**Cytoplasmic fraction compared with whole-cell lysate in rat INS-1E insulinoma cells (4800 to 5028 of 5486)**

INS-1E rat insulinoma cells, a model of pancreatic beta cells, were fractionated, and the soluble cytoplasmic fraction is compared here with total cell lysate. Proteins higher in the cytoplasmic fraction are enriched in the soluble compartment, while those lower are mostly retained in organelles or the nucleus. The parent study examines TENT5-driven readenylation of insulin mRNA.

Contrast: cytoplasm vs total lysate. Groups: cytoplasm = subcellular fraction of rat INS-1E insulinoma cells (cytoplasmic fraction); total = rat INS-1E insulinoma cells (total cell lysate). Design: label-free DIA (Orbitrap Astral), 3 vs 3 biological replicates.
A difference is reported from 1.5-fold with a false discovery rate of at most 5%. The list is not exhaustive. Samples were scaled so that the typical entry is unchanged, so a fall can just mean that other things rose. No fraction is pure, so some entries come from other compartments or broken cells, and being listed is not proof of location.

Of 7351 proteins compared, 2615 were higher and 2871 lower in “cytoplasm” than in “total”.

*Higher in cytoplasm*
Tle5 (TLE family member 5): 1.6-fold, 3/3 agree, q=0.003; Rnf114 (E3 ubiquitin-protein ligase RNF114): 1.6-fold, 3/3 agree, q=0.0006; Crmp1 (Dihydropyrimidinase-related protein 1): 1.6-fold, 3/3 agree, q=0.0001; Irf9 (Interferon regulatory factor 9): 1.6-fold, 3/3 agree, q=0.004; Dlc1 (Rho GTPase-activating protein 7): 1.6-fold, 3/3 agree, q=0.002; Ubl5 (Ubiquitin-like protein 5): 1.6-fold, 3/3 agree, q=0.0003; Cep295 (Centrosomal protein 295): 1.6-fold, 2/2 agree, q=0.02; Nemp1 (Signal transducer and activator of transcription): 1.6-fold, 3/3 agree, q=0.001; Naa25 (N-alpha-acetyltransferase 25, NatB auxiliary subunit): 1.6-fold, 3/3 agree, q=0.0002; Sec23ip (SEC23-interacting protein): 1.6-fold, 3/3 agree, q=0.002; Psmc4 (26S proteasome regulatory subunit 6B): 1.6-fold, 3/3 agree, q=7e-05; Asf1a (Anti-silencing function 1A histone chaperone): 1.6-fold, 3/3 agree, q=0.03; Stxbp2 (Syntaxin binding protein 2): 1.6-fold, 3/3 agree, q=3e-05; Trub1 (Pseudouridylate synthase TRUB1): 1.6-fold, 3/3 agree, q=0.003; Bcl2l14 (Apoptosis facilitator Bcl-2-like protein 14): 1.6-fold, 3/3 agree, q=0.0009; Fer (Tyrosine-protein kinase Fer): 1.6-fold, 3/3 agree, q=0.0004.
Qtrt1 (Queuine tRNA-ribosyltransferase catalytic subunit 1): 1.6-fold, 3/3 agree, q=0.0007; Cys1 (Cystin 1): 1.6-fold, 3/3 agree, q=0.005; Foxk1 (Forkhead box protein K1): 1.6-fold, 3/3 agree, q=8e-05; Ttc28 (Tetratricopeptide repeat protein 28): 1.6-fold, 3/3 agree, q=0.003; Dnajb4 (DnaJ heat shock protein family (Hsp40) member B4): 1.6-fold, 3/3 agree, q=0.002; Uchl5 (Ubiquitin carboxyl-terminal hydrolase): 1.6-fold, 3/3 agree, q=0.0001; Tnfaip1 (BTB/POZ domain-containing adapter for CUL3-mediated RhoA degradation protein 2): 1.6-fold, 3/3 agree, q=0.04; Trappc12 (Trafficking protein particle complex subunit 12): 1.6-fold, 3/3 agree, q=4e-05; Necap1 (Adaptin ear-binding coat-associated protein 1): 1.6-fold, 3/3 agree, q=0.0004; Lims1 (LIM and senescent cell antigen-like-containing domain protein): 1.6-fold, 3/3 agree, q=5e-05; Kbtbd11 (Kelch repeat and BTB domain containing 11): 1.6-fold, 3/3 agree, q=0.0004; Eid2 (EP300 interacting inhibitor of differentiation 2): 1.6-fold, 3/3 agree, q=0.01; Rhoc (Ras homolog family member C): 1.6-fold, 3/3 agree, q=0.02; Mapk8ip1 (C-Jun-amino-terminal kinase-interacting protein 1): 1.6-fold, 3/3 agree, q=0.0002; Armc9 (LisH domain-containing protein ARMC9): 1.6-fold, 3/3 agree, q=0.0003; Prkx (Protein kinase cAMP-dependent X-linked catalytic subunit): 1.6-fold, 3/3 agree, q=0.005.
Kctd12 (Potassium channel tetramerization domain containing 12): 1.6-fold, 3/3 agree, q=0.0001; Tdg (G/T mismatch-specific thymine DNA glycosylase): 1.6-fold, 3/3 agree, q=0.0009; Vps28 (Vacuolar protein sorting-associated protein 28 homolog): 1.6-fold, 3/3 agree, q=0.005; Strap (Serine-threonine kinase receptor-associated protein): 1.6-fold, 3/3 agree, q=0.001; Ywhah (14-3-3 protein eta): 1.6-fold, 3/3 agree, q=0.0002; Tbc1d8 (TBC1 domain family, member 8): 1.6-fold, 3/3 agree, q=0.0003; Mvb12b (Multivesicular body subunit 12B): 1.6-fold, 3/3 agree, q=0.01; Fbxo21 (F-box protein 21): 1.6-fold, 3/3 agree, q=0.02; Fbxo31 (F-box only protein 31): 1.6-fold, 3/3 agree, q=0.03; Macir (Macrophage immunometabolism regulator): 1.6-fold, 3/3 agree, q=0.02; Niban1 (Protein Niban 1): 1.6-fold, 3/3 agree, q=0.0002; Ccdc97 (Coiled-coil domain containing 97): 1.6-fold, 3/3 agree, q=0.01; Myo16 (Unconventional myosin-XVI): 1.6-fold, 3/3 agree, q=0.01; Zfp428 (Zinc finger protein 428): 1.6-fold, 3/3 agree, q=0.02; Tpd52l1 (TPD52 like 1): 1.6-fold, 3/3 agree, q=0.0001; Slfn13 (Schlafen family member 13): 1.6-fold, 3/3 agree, q=0.0003.
Rab12 (Ras-related protein Rab-12): 1.6-fold, 3/3 agree, q=0.0003; Rps6ka5 (Ribosomal protein S6 kinase): 1.6-fold, 3/3 agree, q=9e-05; Cgn (Cingulin): 1.6-fold, 3/3 agree, q=0.002; Psmb6 (Proteasome subunit beta type-6): 1.6-fold, 3/3 agree, q=0.002; Tusc2 (Tumor suppressor 2, mitochondrial calcium regulator): 1.6-fold, 3/3 agree, q=0.009; Mtmr2 (Phosphatidylinositol-3,5-bisphosphate 3-phosphatase MTMR2): 1.6-fold, 3/3 agree, q=0.0002; Epm2aip1 (EPM2A interacting protein 1): 1.6-fold, 3/3 agree, q=0.0001; Klhl11 (Kelch-like protein 11): 1.6-fold, 3/3 agree, q=0.0008; Dgkz (Diacylglycerol kinase): 1.6-fold, 3/3 agree, q=0.0003; Rimoc1 (RAB7A interacting MON1-CCZ1 complex subunit 1): 1.6-fold, 3/3 agree, q=0.003; Avl9 (AVL9 cell migration associated): 1.6-fold, 3/3 agree, q=0.0008; Tceal1 (Transcription elongation factor A protein-like 1): 1.6-fold, 3/3 agree, q=0.03; Sqstm1 (Sequestosome-1): 1.6-fold, 3/3 agree, q=0.0002; Cpne7 (Copine-7): 1.6-fold, 3/3 agree, q=0.002; Usp19 (ubiquitinyl hydrolase 1): 1.6-fold, 3/3 agree, q=9e-05; Idi1 (Isopentenyl-diphosphate Delta-isomerase 1): 1.6-fold, 3/3 agree, q=0.005.
Rraga (Ras-related GTP-binding protein A): 1.6-fold, 3/3 agree, q=0.0004; Inpp5b (Type II inositol 1,4,5-trisphosphate 5-phosphatase): 1.6-fold, 3/3 agree, q=0.0001; Ikbkg (NF-kappa-B essential modulator): 1.6-fold, 3/3 agree, q=0.0002; Trim36 (Tripartite motif-containing 36): 1.6-fold, 3/3 agree, q=0.002; Rin2 (Ras and Rab interactor 2): 1.6-fold, 3/3 agree, q=7e-05; Nrbp2 (Nuclear receptor-binding protein 2): 1.6-fold, 3/3 agree, q=0.0007; Coro2b (Coronin): 1.6-fold, 3/3 agree, q=0.001; Smad2 (Mothers against decapentaplegic homolog 2): 1.6-fold, 3/3 agree, q=0.0005; Chmp2a (Charged multivesicular body protein 2A): 1.6-fold, 3/3 agree, q=0.0007; Spata2 (Spermatogenesis-associated protein 2): 1.6-fold, 3/3 agree, q=0.04; Limd2 (LIM domain containing 2): 1.6-fold, 3/3 agree, q=0.002; Irak1 (Interleukin-1 receptor-associated kinase 1): 1.6-fold, 3/3 agree, q=0.002; Ubr3 (E3 ubiquitin-protein ligase): 1.6-fold, 3/3 agree, q=0.0003; Nek8 (Serine/threonine-protein kinase Nek8): 1.6-fold, 3/3 agree, q=0.01; Cltb (Clathrin light chain B): 1.6-fold, 3/3 agree, q=0.006; Map3k20 (Mitogen-activated protein kinase kinase kinase 20): 1.6-fold, 3/3 agree, q=0.004.
Fam118b (Protein FAM118B): 1.6-fold, 3/3 agree, q=0.0006; Naa16 (N(alpha)-acetyltransferase 16, NatA auxiliary subunit): 1.6-fold, 3/3 agree, q=0.0001; Chek2 (Serine/threonine-protein kinase Chk2): 1.6-fold, 3/3 agree, q=0.0003; Fam13a (Family with sequence similarity 13, member A): 1.6-fold, 2/2 agree, q=0.03; Srf (Serum response factor): 1.6-fold, 3/3 agree, q=0.002; Trmt10a (tRNA methyltransferase 10 homolog A): 1.6-fold, 3/3 agree, q=0.009; Gabarapl2 (Gamma-aminobutyric acid receptor-associated protein-like 2): 1.6-fold, 3/3 agree, q=0.004; Dmwd (DM1 locus, WD repeat containing): 1.6-fold, 3/3 agree, q=0.001; Psmb2 (Proteasome subunit beta type-2): 1.6-fold, 3/3 agree, q=0.002; Becn1 (Beclin-1): 1.6-fold, 3/3 agree, q=0.0002; Nek6 (Serine/threonine-protein kinase Nek6): 1.6-fold, 3/3 agree, q=0.001; Dyrk1a (Dual specificity tyrosine-phosphorylation-regulated kinase 1A): 1.6-fold, 3/3 agree, q=9e-05; Ankrd54 (Ankyrin repeat domain-containing protein 54): 1.6-fold, 3/3 agree, q=0.0006; Lig4 (DNA ligase): 1.6-fold, 3/3 agree, q=0.0002; Psmb1 (Proteasome subunit beta type-1): 1.6-fold, 3/3 agree, q=0.001; Leng9 (Leukocyte receptor cluster member 9): 1.6-fold, 3/3 agree, q=0.0007.
Eaf1 (ELL associated factor 1): 1.6-fold, 3/3 agree, q=0.005; Cog6 (Conserved oligomeric Golgi complex subunit 6): 1.6-fold, 3/3 agree, q=0.0008; Psmf1 (Proteasome inhibitor PI31 subunit): 1.6-fold, 3/3 agree, q=6e-05; Ralgps1 (Ras-specific guanine nucleotide-releasing factor RalGPS1): 1.6-fold, 3/3 agree, q=0.008; Bloc1s4 (Biogenesis of lysosomal organelles complex 1 subunit 4): 1.6-fold, 3/3 agree, q=0.04; Ap4b1 (AP complex subunit beta): 1.6-fold, 3/3 agree, q=0.0009; Gnb1l (G protein subunit beta 1 like): 1.6-fold, 3/3 agree, q=0.001; Rmnd5a (Required for meiotic nuclear division 5 homolog A): 1.6-fold, 3/3 agree, q=0.002; Psmc3 (26S proteasome regulatory subunit 6A): 1.6-fold, 3/3 agree, q=0.0001; Fbxo22 (F-box protein 22): 1.6-fold, 3/3 agree, q=0.0002; Tsen34 (tRNA-splicing endonuclease subunit Sen34): 1.6-fold, 3/3 agree, q=8e-05; Grb7 (Growth factor receptor-bound protein 7): 1.6-fold, 3/3 agree, q=0.0002; Syn1 (Synapsin-1): 1.6-fold, 3/3 agree, q=0.002; Ranbp3 (Ran-binding protein 3): 1.6-fold, 3/3 agree, q=0.0002; Ranbp9 (RAN binding protein 9): 1.6-fold, 3/3 agree, q=0.0003; Sestd1 (SEC14 domain and spectrin repeat-containing protein 1): 1.6-fold, 3/3 agree, q=8e-05.
Mfhas1 (Multifunctional ROCO family signaling regulator 1): 1.6-fold, 3/3 agree, q=0.002; Ube2z (Ubiquitin-conjugating enzyme E2 Z): 1.6-fold, 3/3 agree, q=0.0003; Rpap3 (RNA polymerase II-associated protein 3): 1.6-fold, 3/3 agree, q=0.0005.

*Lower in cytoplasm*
Dkc1 (H/ACA ribonucleoprotein complex subunit DKC1): 2-fold, 3/3 agree, q=4e-05; Obi1 (ORC ubiquitin ligase 1): 2-fold, 3/3 agree, q=0.001; Trerf1 (Transcriptional regulating factor 1): 2-fold, 3/3 agree, q=0.0004; Rps24 (Small ribosomal subunit protein eS24): 2-fold, 3/3 agree, q=0.0007; Fhl2 (Four and a half LIM domains protein 2): 2-fold, 3/3 agree, q=0.0002; Ethe1 (Persulfide dioxygenase ETHE1, mitochondrial): 2-fold, 3/3 agree, q=0.004; Nefh (Neurofilament heavy chain): 2-fold, 3/3 agree, q=3e-05; Kdm2b (Lysine-specific demethylase 2B): 2-fold, 3/3 agree, q=0.003; Rabac1 (Prenylated Rab acceptor protein 1): 2-fold, 3/3 agree, q=0.0002; Ythdf1 (YTH domain-containing family protein): 2-fold, 3/3 agree, q=0.0008; Pts (6-pyruvoyl tetrahydrobiopterin synthase): 2-fold, 3/3 agree, q=0.02; Ppp1r12b (Protein phosphatase 1 regulatory subunit): 2-fold, 3/3 agree, q=7e-05; Ccne2 (Cyclin E2): 2-fold, 2/2 agree, q=0.04; Rflna (Refilin A): 2-fold, 3/3 agree, q=0.005; Wdr43 (WD repeat domain 43): 2-fold, 3/3 agree, q=0.0002; Ccnyl1 (Cyclin Y-like 1): 2-fold, 2/2 agree, q=0.04; Sap30bp (SAP30 binding protein): 2-fold, 3/3 agree, q=0.002; Rpl4 (Large ribosomal subunit protein uL4): 2-fold, 3/3 agree, q=9e-06; Rundc3a (RUN domain-containing protein 3A): 2-fold, 3/3 agree, q=0.0004; Sp3 (Sp3 transcription factor): 2-fold, 3/3 agree, q=0.0006; Dcaf1 (DDB1 and CUL4 associated factor 1): 2-fold, 3/3 agree, q=5e-05; Neurl4 (Neuralized-like protein 4): 2-fold, 3/3 agree, q=0.0004; Ddx39b (Spliceosome RNA helicase Ddx39b): 2-fold, 3/3 agree, q=4e-05; Rere (Arginine-glutamic acid dipeptide repeats protein): 2-fold, 3/3 agree, q=0.0008; Mki67 (Marker of proliferation Ki-67): 2-fold, 3/3 agree, q=0.02; Setx (Probable helicase senataxin): 2-fold, 3/3 agree, q=8e-05; Trim56 (E3 ubiquitin-protein ligase TRIM56): 2-fold, 3/3 agree, q=5e-05.
Fbxl6 (F-box/LRR-repeat protein 6): 2-fold, 2/2 agree, q=0.006; Prdm10 (PR domain zinc finger protein 10): 2-fold, 3/3 agree, q=0.002; Miga2 (Mitoguardin 2): 2-fold, 3/3 agree, q=0.0001; Nherf2 (Na(+)/H(+) exchange regulatory cofactor NHE-RF): 1.9-fold, 3/3 agree, q=0.0003; Pacsin3 (Protein kinase C and casein kinase substrate in neurons 3): 1.9-fold, 3/3 agree, q=0.0002; Taf11 (Transcription initiation factor TFIID subunit 11): 1.9-fold, 3/3 agree, q=0.01; Mmadhc (Cobalamin trafficking protein CblD): 1.9-fold, 2/2 agree, q=0.02; Prxl2c (Peroxiredoxin like 2C): 1.9-fold, 3/3 agree, q=0.009; Zbtb49 (Zinc finger and BTB domain containing 49): 1.9-fold, 3/3 agree, q=0.04; Rps7 (Small ribosomal subunit protein eS7): 1.9-fold, 3/3 agree, q=2e-05; Khsrp (Far upstream element-binding protein 2): 1.9-fold, 3/3 agree, q=0.0001; Rpl31 (Large ribosomal subunit protein eL31): 1.9-fold, 3/3 agree, q=3e-05; Marf1 (Meiosis regulator and mRNA stability factor 1): 1.9-fold, 3/3 agree, q=5e-05; Rpl23al1 (Large ribosomal subunit protein uL23): 1.9-fold, 3/3 agree, q=4e-05; Gap43 (Neuromodulin): 1.9-fold, 3/3 agree, q=0.005; Pcsk1n (ProSAAS): 1.9-fold, 3/3 agree, q=0.01; Rfc3 (Replication factor C subunit 3): 1.9-fold, 3/3 agree, q=6e-05; Rpl21l1 (Large ribosomal subunit protein eL21): 1.9-fold, 3/3 agree, q=0.001; Epb41l4a (Erythrocyte membrane protein band 4.1 like 4A): 1.9-fold, 3/3 agree, q=0.01; C10h17orf75 (Similar to human chromosome 17 open reading frame 75): 1.9-fold, 3/3 agree, q=4e-05; Eps15 (Epidermal growth factor receptor pathway substrate 15): 1.9-fold, 3/3 agree, q=4e-05; Usp1 (Ubiquitin carboxyl-terminal hydrolase 1): 1.9-fold, 3/3 agree, q=0.0004; Hdac11 (Histone deacetylase 11): 1.9-fold, 2/2 agree, q=0.03; Sf1 (Splicing factor 1): 1.9-fold, 3/3 agree, q=3e-05; Washc2 (WASH complex subunit 2): 1.9-fold, 3/3 agree, q=0.0001; Helz (Helicase with zinc finger): 1.9-fold, 3/3 agree, q=4e-05; Rab4a (Ras-related protein Rab-4A): 1.9-fold, 3/3 agree, q=0.0002.
Rpl27a (Large ribosomal subunit protein uL15): 1.9-fold, 3/3 agree, q=9e-05; Bsn (Bassoon (presynaptic cytomatrix protein)): 1.9-fold, 3/3 agree, q=0.0002; Rfx1 (Regulatory factor X1): 1.9-fold, 3/3 agree, q=0.0003; Ank3 (Ankyrin 3): 1.9-fold, 3/3 agree, q=3e-05; Rab24 (RAB24, member RAS oncogene family): 1.9-fold, 3/3 agree, q=0.0002; Ttc3 (RING-type E3 ubiquitin transferase): 1.9-fold, 3/3 agree, q=8e-05; Rpl32l1 (Ribosomal protein L32 like 1): 1.9-fold, 3/3 agree, q=0.0001; Smn1 (Survival motor neuron protein): 1.9-fold, 3/3 agree, q=0.0003; Chic1 (Cysteine-rich hydrophobic domain 1): 1.9-fold, 3/3 agree, q=0.003; Tnrc6c (Trinucleotide repeat containing adaptor 6C): 1.9-fold, 3/3 agree, q=0.0005; Baiap3 (BAI1-associated protein 3): 1.9-fold, 3/3 agree, q=0.001; Baiap2l1 (BAR/IMD domain-containing adapter protein 2-like 1): 1.9-fold, 3/3 agree, q=9e-05; Jund (Transcription factor JunD): 1.9-fold, 3/3 agree, q=0.001; Med11 (Mediator of RNA polymerase II transcription subunit 11): 1.9-fold, 3/3 agree, q=0.009; Rfx6 (DNA-binding protein RFX6): 1.9-fold, 3/3 agree, q=0.0001; Syngr1 (Synaptogyrin-1): 1.9-fold, 3/3 agree, q=0.002; Ldb1 (LIM domain binding 1): 1.9-fold, 3/3 agree, q=0.0004; Lmx1b (LIM homeobox transcription factor 1-beta): 1.9-fold, 3/3 agree, q=0.001; Rc3h1 (RING-type E3 ubiquitin transferase): 1.9-fold, 3/3 agree, q=0.0001; Tatdn2 (TatD DNase domain containing 2): 1.9-fold, 3/3 agree, q=0.002; Ascc3 (Activating signal cointegrator 1 complex subunit 3): 1.9-fold, 3/3 agree, q=5e-05; Rpl9 (Large ribosomal subunit protein uL6): 1.9-fold, 3/3 agree, q=3e-05; Caprin1 (Caprin-1): 1.9-fold, 3/3 agree, q=7e-05; Rps19 (Small ribosomal subunit protein eS19): 1.9-fold, 3/3 agree, q=0.0003; Fam120c (Family with sequence similarity 120 member C): 1.9-fold, 3/3 agree, q=0.0007; Rps4x (Small ribosomal subunit protein eS4): 1.9-fold, 3/3 agree, q=2e-05; Rnf10 (E3 ubiquitin-protein ligase RNF10): 1.9-fold, 3/3 agree, q=0.002.
Ggnbp2 (Gametogenetin-binding protein 2): 1.9-fold, 3/3 agree, q=0.0002; Fbxl4 (F-box/LRR-repeat protein 4): 1.9-fold, 3/3 agree, q=0.003; Tnrc6b (Trinucleotide repeat containing adaptor 6B): 1.9-fold, 3/3 agree, q=9e-05; Pcgf3 (Polycomb group ring finger 3): 1.9-fold, 2/2 agree, q=0.004; Psip1 (PC4 and SFRS1-interacting protein): 1.9-fold, 3/3 agree, q=0.0003; Rab11fip2 (Rab11 family-interacting protein 2): 1.9-fold, 3/3 agree, q=0.0004; Pclo (Protein piccolo): 1.9-fold, 3/3 agree, q=7e-05; Nup58 (Nucleoporin p58/p45): 1.9-fold, 3/3 agree, q=0.001; Phf1 (PHD finger protein 1): 1.9-fold, 3/3 agree, q=0.004; Mnt (Max-binding protein MNT): 1.9-fold, 3/3 agree, q=0.0005; Rlim (RING-type E3 ubiquitin transferase): 1.9-fold, 3/3 agree, q=0.0005; Mks1 (MKS transition zone complex subunit 1): 1.9-fold, 3/3 agree, q=0.0003; Nol11 (Nucleolar protein 11): 1.9-fold, 3/3 agree, q=0.0004; Nxt2 (Nuclear transport factor 2-like export factor 2): 1.9-fold, 3/3 agree, q=0.0004; Spice1 (Spindle and centriole-associated protein 1): 1.9-fold, 3/3 agree, q=0.0002; Wdr48 (WD repeat-containing protein 48): 1.9-fold, 3/3 agree, q=3e-05; Cdt1 (DNA replication factor Cdt1): 1.9-fold, 3/3 agree, q=0.002; Cbx5 (Cbx5 protein): 1.9-fold, 3/3 agree, q=0.0005; Ankrd29 (Ankyrin repeat domain 29): 1.9-fold, 3/3 agree, q=0.004; Aifm2 (Ferroptosis suppressor protein 1): 1.9-fold, 2/2 agree, q=0.01; Hip1 (Huntingtin interacting protein 1): 1.9-fold, 3/3 agree, q=0.0001; Smtn (Smoothelin): 1.9-fold, 2/2 agree, q=0.003; Ip6k1 (Inositol hexakisphosphate kinase 1): 1.9-fold, 3/3 agree, q=6e-05; Fhl3 (Four and a half LIM domains protein 3): 1.9-fold, 3/3 agree, q=0.02; Ctbp1 (C-terminal-binding protein 1): 1.9-fold, 3/3 agree, q=5e-05; Kdm4a (Lysine-specific demethylase 4A): 1.9-fold, 3/3 agree, q=0.0002; Cnksr3 (Connector enhancer of kinase suppressor of ras 3): 1.9-fold, 3/3 agree, q=0.0009.
Pop7 (Ribonuclease P protein subunit p20): 1.9-fold, 3/3 agree, q=0.005; Larp1b (La ribonucleoprotein 1B): 1.9-fold, 3/3 agree, q=0.0009; Trim27 (RING-type E3 ubiquitin transferase): 1.9-fold, 3/3 agree, q=0.002; Whr1 (Serine/threonine kinase 19): 1.9-fold, 3/3 agree, q=0.0007; Fam98a (Protein FAM98A): 1.9-fold, 3/3 agree, q=3e-05; Rps12l11 (40S ribosomal protein S12): 1.9-fold, 3/3 agree, q=0.01.